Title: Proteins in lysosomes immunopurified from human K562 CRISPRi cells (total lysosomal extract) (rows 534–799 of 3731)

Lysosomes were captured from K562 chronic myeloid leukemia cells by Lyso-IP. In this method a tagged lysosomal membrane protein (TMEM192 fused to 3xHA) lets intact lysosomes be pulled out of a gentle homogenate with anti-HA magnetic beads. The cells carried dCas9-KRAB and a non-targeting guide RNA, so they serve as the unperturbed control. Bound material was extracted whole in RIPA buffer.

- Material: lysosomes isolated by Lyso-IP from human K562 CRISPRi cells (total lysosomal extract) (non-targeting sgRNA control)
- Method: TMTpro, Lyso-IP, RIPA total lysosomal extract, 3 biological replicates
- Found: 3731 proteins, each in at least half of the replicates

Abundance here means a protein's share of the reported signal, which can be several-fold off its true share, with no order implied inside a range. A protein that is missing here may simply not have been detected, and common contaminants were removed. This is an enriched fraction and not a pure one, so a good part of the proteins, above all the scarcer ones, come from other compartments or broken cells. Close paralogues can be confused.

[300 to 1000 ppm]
gene	name	annotated_in
ABCE1	ATP-binding cassette sub-family E member 1	cytoplasm and mitochondrion
ACAT1	Acetyl-CoA acetyltransferase, mitochondrial	mitochondrion
ACSL3	Fatty acid CoA ligase Acsl3	mitochondrion and peroxisome
ADAM10	Disintegrin and metalloproteinase domain-containing protein 10	cell membrane and Golgi
AGPS	Alkyldihydroxyacetonephosphate synthase, peroxisomal	peroxisome
AHCYL1	S-adenosylhomocysteine hydrolase-like protein 1	endoplasmic reticulum and cytoplasm
AHCYL2	Adenosylhomocysteinase 3	cytoplasm and microsome
ALDH1B1	Aldehyde dehydrogenase X, mitochondrial	mitochondrion
ALDH2	Aldehyde dehydrogenase, mitochondrial	mitochondrion
ANKRD27	Ankyrin repeat domain-containing protein 27	early endosome and late endosome
ANXA1	Annexin A1	nucleus and cytoplasm
AP1G1	AP-1 complex subunit gamma-1	Golgi and cytoplasmic vesicle
AP2A2	AP-2 complex subunit alpha-2	cell membrane and membrane
APLP2	Amyloid beta precursor like protein 2	cell membrane and nucleus
ARSB	Arylsulfatase B	lysosome and cell surface
ATAD3A	ATPase family AAA domain-containing protein 3A	mitochondrion
ATG9A	Autophagy-related protein 9A	preautophagosomal structure membrane and cytoplasmic vesicle
ATL3	Atlastin-3	endoplasmic reticulum
ATP11C	Phospholipid-transporting ATPase IG	cell membrane and endoplasmic reticulum
ATP13A2	Polyamine-transporting ATPase 13A2	lysosome and late endosome membrane
ATP2A3	Sarcoplasmic/endoplasmic reticulum calcium ATPase 3	nucleus and endoplasmic reticulum
ATP2C1	Calcium-transporting ATPase type 2C member 1	Golgi
ATP6V1D	V-type proton ATPase subunit D	membrane and cytoplasmic vesicle
ATP6V1H	V-type proton ATPase subunit H	cytoplasmic vesicle and clathrin-coated vesicle membrane
BECN1	Beclin-1	cytoplasm and Golgi
BMP2K	BMP-2-inducible protein kinase	nucleus
BORCS6	BLOC-1-related complex subunit 6	lysosome
BPNT2	Golgi-resident adenosine 3',5'-bisphosphate 3'-phosphatase	Golgi
CAPZA1	F-actin-capping protein subunit alpha-1	cytoplasm and cytoskeleton
CCDC124	Coiled-coil domain-containing protein 124	cytoplasm and cytoskeleton
CCT4	T-complex protein 1 subunit delta	cytoplasm and melanosome
CCT7	T-complex protein 1 subunit eta	cytoplasm
CD59	CD59 glycoprotein	cell membrane and secreted
CD63	CD63 antigen	cell membrane and lysosome
CD81	CD81 antigen	cell membrane and basolateral cell membrane
CDK1	Cyclin-dependent kinase 1	nucleus and cytoplasm
CKAP5	Cytoskeleton-associated protein 5	cytoplasm and cytoskeleton
CLIC2	Chloride intracellular channel protein 2	cytoplasm and membrane
CLPX	ATP-dependent clpX-like chaperone, mitochondrial	mitochondrion
CLTA	Clathrin light chain A	cytoplasmic vesicle membrane and membrane
COA6	Cytochrome c oxidase assembly factor 6 homolog	mitochondrion
COLGALT1	Procollagen galactosyltransferase 1	endoplasmic reticulum
COX5B	Cytochrome c oxidase subunit 5B, mitochondrial	mitochondrion
COX7A2	Cytochrome c oxidase subunit 7A2, mitochondrial	mitochondrion
COX7B	Cytochrome c oxidase subunit 7B, mitochondrial	mitochondrion
CPD	Carboxypeptidase D	cell membrane
CRKL	Crk-like protein	
CSDE1	Cold shock domain-containing protein E1	cytoplasm and stress granule
CSNK1G3	Casein kinase I isoform gamma-3	cytoplasm
CTBS	Di-N-acetylchitobiase	lysosome
CTNND1	Catenin delta-1	cell junction and adherens junction
DAP3	Small ribosomal subunit protein mS29	mitochondrion
DARS1	Aspartate--tRNA ligase, cytoplasmic	cytoplasm and cytosol
DCAF13	DDB1- and CUL4-associated factor 13	nucleus and nucleolus
DDX1	ATP-dependent RNA helicase DDX1	nucleus and cytoplasm
DDX18	ATP-dependent RNA helicase DDX18	nucleus and nucleolus
DDX41	Probable ATP-dependent RNA helicase DDX41	nucleus and cytoplasm
DLAT	Dihydrolipoyllysine-residue acetyltransferase component of pyruvate dehydrogenase complex, mitochondrial	mitochondrion
DNAJC13	DnaJ homolog subfamily C member 13	early endosome and early endosome membrane
DNAJC7	DnaJ homolog subfamily C member 7	cytoplasm and nucleus
ECHS1	Enoyl-CoA hydratase, mitochondrial	mitochondrion
EIF3CL	Eukaryotic translation initiation factor 3 subunit C-like protein	cytoplasm
EIF3D	Eukaryotic translation initiation factor 3 subunit D	cytoplasm
EIF3L	Eukaryotic translation initiation factor 3 subunit L	cytoplasm
EIF5B	Eukaryotic translation initiation factor 5B	cytoplasm
EPS15	Epidermal growth factor receptor substrate 15	cytoplasm and cell membrane
FDXR	NADPH:adrenodoxin oxidoreductase, mitochondrial	mitochondrion
FKBP4	Peptidyl-prolyl cis-trans isomerase FKBP4	cytoplasm and cytosol
FLNB	Filamin-B	cytoplasm and cell cortex
FRRS1	Ferric-chelate reductase 1	membrane
G6PD	Glucose-6-phosphate 1-dehydrogenase	cytoplasm and cytosol
GALNT5	Polypeptide N-acetylgalactosaminyltransferase 5	Golgi
GART	Trifunctional purine biosynthetic protein adenosine-3	
GLUD1	Glutamate dehydrogenase 1, mitochondrial	mitochondrion and endoplasmic reticulum
GNAS	Guanine nucleotide-binding protein G(s) subunit alpha isoforms XLas	cell membrane and apical cell membrane
GOLGA5	Golgin subfamily A member 5	Golgi
H2AX	Histone H2AX	nucleus and chromosome
H2AZ1	Histone H2A.Z	nucleus and chromosome
H3-4	Histone H3.1t	nucleus and chromosome
HADHB	Trifunctional enzyme subunit beta, mitochondrial	mitochondrion and endoplasmic reticulum
HCCS	Holocytochrome c-type synthase	mitochondrion and membrane
HIBCH	3-hydroxyisobutyryl-CoA hydrolase, mitochondrial	mitochondrion
HMGB2	High mobility group protein B2	nucleus and chromosome
IARS2	Isoleucine--tRNA ligase, mitochondrial	mitochondrion
ILF2	Interleukin enhancer-binding factor 2	nucleus and nucleolus
KHDRBS1	KH domain-containing, RNA-binding, signal transduction-associated protein 1	nucleus and cytoplasm
KHSRP	Far upstream element-binding protein 2	nucleus and cytoplasm
KIAA0319L	Dyslexia-associated protein KIAA0319-like protein	cytoplasmic granule membrane and Golgi
KIF5B	Kinesin-1 heavy chain	cytoplasm and cytoskeleton
KTN1	Kinectin	endoplasmic reticulum
LAPTM5	Lysosomal-associated transmembrane protein 5	lysosome
LMBRD1	Lysosomal cobalamin transport escort protein LMBD1	endoplasmic reticulum and lysosome
LSR	Lipolysis-stimulated lipoprotein receptor	cell membrane and cell junction
MAN1B1	Endoplasmic reticulum mannosyl-oligosaccharide 1,2-alpha-mannosidase	endoplasmic reticulum
MATR3	Matrin-3	nucleus
MBLAC2	Acyl-coenzyme A thioesterase MBLAC2	endoplasmic reticulum and cell membrane
MCM7	DNA replication licensing factor MCM7	nucleus and chromosome
MFGE8	Lactadherin	membrane and secreted
MGAT2	Alpha-1,6-mannosyl-glycoprotein 2-beta-N-acetylglucosaminyltransferase	Golgi
MIOS	GATOR2 complex protein MIOS	lysosome
MKI67	Proliferation marker protein Ki-67	chromosome and nucleus
MORF4L2	Mortality factor 4-like protein 2	nucleus
MTHFD1L	Monofunctional C1-tetrahydrofolate synthase, mitochondrial	mitochondrion
MYDGF	Myeloid-derived growth factor	secreted and endoplasmic reticulum
MYL12B	Myosin regulatory light chain 12B	
NACA	Nascent polypeptide-associated complex subunit alpha, muscle-specific form	cytoplasm and nucleus
NAP1L1	Nucleosome assembly protein 1-like 1	nucleus and melanosome
NCLN	BOS complex subunit NCLN	endoplasmic reticulum
NCSTN	Nicastrin	membrane and cytoplasmic vesicle membrane
NDUFA13	NADH dehydrogenase [ubiquinone] 1 alpha subcomplex subunit 13	mitochondrion and nucleus
NDUFA9	NADH dehydrogenase [ubiquinone] 1 alpha subcomplex subunit 9, mitochondrial	mitochondrion
NDUFS2	NADH dehydrogenase [ubiquinone] iron-sulfur protein 2, mitochondrial	mitochondrion
NES	Nestin	
NNT	NAD(P) transhydrogenase, mitochondrial	mitochondrion
NOLC1	Nucleolar and coiled-body phosphoprotein 1	nucleus and nucleolus
NONO	Non-POU domain-containing octamer-binding protein	nucleus and nucleolus
NSDHL	Sterol-4-alpha-carboxylate 3-dehydrogenase, decarboxylating	endoplasmic reticulum and lipid droplet
NUP210	Nuclear pore membrane glycoprotein 210	nucleus and nuclear pore complex
OGDH	2-oxoglutarate dehydrogenase complex component E1	mitochondrion and nucleus
OLA1	Obg-like ATPase 1	cytoplasm and nucleus
PCM1	Pericentriolar material 1 protein	cytoplasm and cytoskeleton
PCNA	Proliferating cell nuclear antigen	nucleus
PCYT1A	Choline-phosphate cytidylyltransferase A	cytoplasm and cytosol
PDHB	Pyruvate dehydrogenase E1 component subunit beta, mitochondrial	mitochondrion
PGAM5	Serine/threonine-protein phosphatase PGAM5, mitochondrial	mitochondrion
PGK1	Phosphoglycerate kinase 1	cytoplasm and cytosol
PGRMC1	Membrane-associated progesterone receptor component 1	microsome membrane and smooth endoplasmic reticulum membrane
PHGDH	D-3-phosphoglycerate dehydrogenase	
PICALM	Phosphatidylinositol-binding clathrin assembly protein	cell membrane and membrane
PPIF	Peptidyl-prolyl cis-trans isomerase F, mitochondrial	mitochondrion
PPP1CA	Serine/threonine-protein phosphatase PP1-alpha catalytic subunit	cytoplasm and nucleus
PRC1	Protein regulator of cytokinesis 1	nucleus and cytoplasm
PRDX1	Peroxiredoxin-1	cytoplasm and melanosome
PRKAR1A	cAMP-dependent protein kinase type I-alpha regulatory subunit	cell membrane
PRPF19	Pre-mRNA-processing factor 19	nucleus and nucleoplasm
PSIP1	PC4 and SFRS1-interacting protein	nucleus
PSMD1	26S proteasome non-ATPase regulatory subunit 1	
PSMD11	26S proteasome non-ATPase regulatory subunit 11	nucleus and cytoplasm
PSMD3	26S proteasome non-ATPase regulatory subunit 3	
PTPN23	Tyrosine-protein phosphatase non-receptor type 23	nucleus and cytoplasm
PTPRC	Receptor-type tyrosine-protein phosphatase C	cell membrane and membrane raft
PTRH2	Peptidyl-tRNA hydrolase 2, mitochondrial	mitochondrion
PTTG1IP	Pituitary tumor-transforming gene 1 protein-interacting protein	membrane and cytoplasm
PUF60	Poly(U)-binding-splicing factor PUF60	nucleus
RAB11FIP1	Rab11 family-interacting protein 1	recycling endosome and cytoplasmic vesicle
RAB13	Ras-related protein Rab-13	cell membrane and cytoplasmic vesicle membrane
RAB15	Ras-related protein Rab-15	cell membrane
RAB21	Ras-related protein Rab-21	endoplasmic reticulum and Golgi
RAB8A	Ras-related protein Rab-8A	cell membrane and Golgi
RANBP1	Ran-specific GTPase-activating protein	
RANGAP1	Ran GTPase-activating protein 1	cytoplasm and nucleus
RAP1A	Ras-related protein Rap-1A	cell membrane and cytoplasm
RAP2A	Ras-related protein Rap-2a	midbody and cell projection
RBM39	RNA-binding protein 39	nucleus
RBMX	RNA-binding motif protein, X chromosome	nucleus
RDX	Radixin	cell membrane and cytoplasm
RNF13	E3 ubiquitin-protein ligase RNF13	endoplasmic reticulum and late endosome membrane
RNF167	E3 ubiquitin-protein ligase RNF167	lysosome and endosome membrane
RNMT	mRNA cap guanine-N(7) methyltransferase	nucleus
RPL13	Large ribosomal subunit protein eL13	cytoplasm
RPL14	Large ribosomal subunit protein eL14	cytoplasm
RPL30	Large ribosomal subunit protein eL30	cytoplasm
RPL36A	Large ribosomal subunit protein eL42	cytoplasm
RPL6	Large ribosomal subunit protein eL6	cytoplasm and cytosol
RPS11	Small ribosomal subunit protein uS17	cytoplasm and nucleus
RPS17	Small ribosomal subunit protein eS17	cytoplasm and nucleus
RPS2	Small ribosomal subunit protein uS5	cytoplasm and nucleus
RPS4Y2	Small ribosomal subunit protein eS4, Y isoform 2	
RRAGD	Ras-related GTP-binding protein D	cytoplasm and nucleus
RRAS	Ras-related protein R-Ras	cell membrane
RRAS2	Ras-related protein R-Ras2	cell membrane and Golgi
RTN4	Reticulon-4	endoplasmic reticulum and cell membrane
SAFB	Scaffold attachment factor B1	nucleus
SCAMP3	Secretory carrier-associated membrane protein 3	membrane
SCRIB	Protein scribble homolog	cell membrane and cell junction
SEC63	Translocation protein SEC63 homolog	endoplasmic reticulum
SEH1L	Nucleoporin SEH1	chromosome and centromere
SELENOH	Selenoprotein H	
SEPTIN2	Septin-2	cytoplasm and cytoskeleton
SLC2A14	Solute carrier family 2, facilitated glucose transporter member 14	cell membrane
SLC35F6	Solute carrier family 35 member F6	mitochondrion and lysosome
SLC38A5	Sodium-coupled neutral amino acid transporter 5	cell membrane
SMARCA5	SWI/SNF-related matrix-associated actin-dependent regulator of chromatin subfamily A member 5	nucleus and chromosome
SNAP91	Clathrin coat assembly protein AP180	cell membrane and membrane
SPN	Leukosialin	membrane and cell projection
SPNS1	Protein spinster homolog 1	lysosome and mitochondrion
SPTLC1	Serine palmitoyltransferase 1	endoplasmic reticulum
SRP14	Signal recognition particle 14 kDa protein	cytoplasm
SRP54	Signal recognition particle subunit SRP54	nucleus and cytoplasm
SRSF3	Serine/arginine-rich splicing factor 3	nucleus and cytoplasm
SRSF4	Serine/arginine-rich splicing factor 4	nucleus
ST13P5	Putative protein FAM10A5	cytoplasm
STRAP	Serine-threonine kinase receptor-associated protein	cytoplasm and nucleus
STT3B	Dolichyl-diphosphooligosaccharide--protein glycosyltransferase subunit STT3B	endoplasmic reticulum
STUB1	E3 ubiquitin-protein ligase CHIP	cytoplasm and nucleus
STX3	Syntaxin-3	apical cell membrane and nucleus
STXBP1	Syntaxin-binding protein 1	cytoplasm and cytosol
STXBP3	Syntaxin-binding protein 3	cytoplasm and cytosol
SYPL1	Synaptophysin-like protein 1	cytoplasmic vesicle membrane and melanosome
TARS1	Threonine--tRNA ligase 1, cytoplasmic	cytoplasm
TCIRG1	V-type proton ATPase 116 kDa subunit a 3	membrane
TFAM	Transcription factor A, mitochondrial	mitochondrion
THRAP3	Thyroid hormone receptor-associated protein 3	nucleus and nucleoplasm
TM9SF4	Transmembrane 9 superfamily member 4	membrane and Golgi
TMED7	Transmembrane emp24 domain-containing protein 7	endoplasmic reticulum and Golgi
TMEM165	Putative divalent cation/proton antiporter TMEM165	Golgi
TMEM30A	Cell cycle control protein 50A	membrane and cell membrane
TMOD3	Tropomodulin-3	cytoplasm and cytoskeleton
TMX1	Thioredoxin-related transmembrane protein 1	endoplasmic reticulum and mitochondrion
TOMM40	Mitochondrial import receptor subunit TOM40 homolog	mitochondrion
TOMM70	Mitochondrial import receptor subunit TOM70	mitochondrion
TOP2B	DNA topoisomerase 2-beta	nucleus and nucleolus
TOR1A	Torsin-1A	endoplasmic reticulum and nucleus
TRIP11	Thyroid receptor-interacting protein 11	Golgi and cytoplasm
TRMT10C	tRNA methyltransferase 10 homolog C	mitochondrion
TUBB	Tubulin beta chain	cytoplasm and cytoskeleton
TXN2	Thioredoxin, mitochondrial	mitochondrion
UBE2L3	Ubiquitin-conjugating enzyme E2 L3	nucleus and cytoplasm
UQCRC1	Cytochrome b-c1 complex subunit 1, mitochondrial	mitochondrion
UTP14A	U3 small nucleolar RNA-associated protein 14 homolog A	nucleus and nucleolus
UVRAG	UV radiation resistance-associated gene protein	late endosome and lysosome
VAMP8	Vesicle-associated membrane protein 8	lysosome and early endosome membrane
VAPB	Vesicle-associated membrane protein-associated protein B/C	endoplasmic reticulum
VARS1	Valine--tRNA ligase	
VPS29	Vacuolar protein sorting-associated protein 29	cytoplasm and membrane
VPS41	Vacuolar protein sorting-associated protein 41 homolog	endosome membrane and late endosome membrane
VPS45	Vacuolar protein sorting-associated protein 45	Golgi and endosome membrane
VTI1B	Vesicle transport through interaction with t-SNAREs homolog 1B	early endosome membrane and late endosome membrane
XRCC5	X-ray repair cross-complementing protein 5	nucleus and nucleolus
YES1	Tyrosine-protein kinase Yes	cell membrane and cytoplasm
YWHAB	14-3-3 protein beta/alpha	cytoplasm and melanosome
YWHAH	14-3-3 protein eta	
ZC3HAV1	Zinc finger CCCH-type antiviral protein 1	cytoplasm and nucleus

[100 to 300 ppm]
symbol	protein_name	annotated_in
CAD	Multifunctional protein CAD	cytoplasm and nucleus
CCDC47	PAT complex subunit CCDC47	endoplasmic reticulum and rough endoplasmic reticulum membrane
CMAS	N-acylneuraminate cytidylyltransferase	nucleus
COX6B1	Cytochrome c oxidase subunit 6B1	mitochondrion
EIF4G2	Eukaryotic translation initiation factor 4 gamma 2	
ERO1A	ERO1-like protein alpha	endoplasmic reticulum and Golgi
ETF1	Eukaryotic peptide chain release factor subunit 1	cytoplasm
GTF2B	Transcription initiation factor IIB	nucleus and chromosome
HMOX2	Heme oxygenase 2	microsome membrane and endoplasmic reticulum
HNRNPAB	Heterogeneous nuclear ribonucleoprotein A/B	nucleus and cytoplasm
IARS1	Isoleucine--tRNA ligase, cytoplasmic	cytoplasm and cytosol
KIF2A	Kinesin-like protein KIF2A	cytoplasm and cytoskeleton
MAN1A2	Mannosyl-oligosaccharide 1,2-alpha-mannosidase IB	Golgi
NARS1	Asparagine--tRNA ligase, cytoplasmic	cytoplasm
NISCH	Nischarin	cell membrane and cytoplasm
PGRMC2	Membrane-associated progesterone receptor component 2	membrane and nucleus
PIK3C3	Phosphatidylinositol 3-kinase catalytic subunit type 3	midbody and late endosome
PKLR	Pyruvate kinase PKLR	
PLS3	Plastin-3	cytoplasm
PPA2	Inorganic pyrophosphatase 2, mitochondrial	mitochondrion
PPP1R9A	Neurabin-1	cytoplasm and cytoskeleton
RPS19	Small ribosomal subunit protein eS19	cytoplasm and nucleus
RPS4Y1	Small ribosomal subunit protein eS4, Y isoform 1	
SLC25A5	ADP/ATP translocase 2	mitochondrion and membrane
SLC30A1	Proton-coupled zinc antiporter SLC30A1	cell membrane and basolateral cell membrane
SLC39A14	Metal cation symporter ZIP14	cell membrane and apical cell membrane
SRP68	Signal recognition particle subunit SRP68	cytoplasm and nucleus
STX16	Syntaxin-16	Golgi and cytoplasm
TJP1	Tight junction protein 1	cell membrane and cell junction
TMPO	Lamina-associated polypeptide 2, isoform alpha	nucleus and chromosome
UBA1	Ubiquitin-like modifier-activating enzyme 1	cytoplasm and mitochondrion
VPS13C	Intermembrane lipid transfer protein VPS13C	mitochondrion and lipid droplet
WDFY1	WD repeat and FYVE domain-containing protein 1	early endosome